Bos taurus Fatty acid-binding protein, liver (FABP1)

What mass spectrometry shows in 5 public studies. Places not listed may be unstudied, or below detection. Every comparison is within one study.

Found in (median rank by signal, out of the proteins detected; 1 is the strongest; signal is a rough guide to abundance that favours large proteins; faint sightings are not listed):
- liver — rank 8 of 720 (1 study)
- blood serum — rank 83 of 400 (1 study)
- rumen wall — rank 100 of 560 (1 study)
- kidney — rank 2200 of 5200 (1 study)

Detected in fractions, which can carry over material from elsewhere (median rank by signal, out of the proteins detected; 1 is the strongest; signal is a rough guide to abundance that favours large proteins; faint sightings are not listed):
- fetal bovine serum, small extracellular vesicles — rank 71 of 800 (1 study)
- liver, membranes — rank 170 of 1000 (1 study)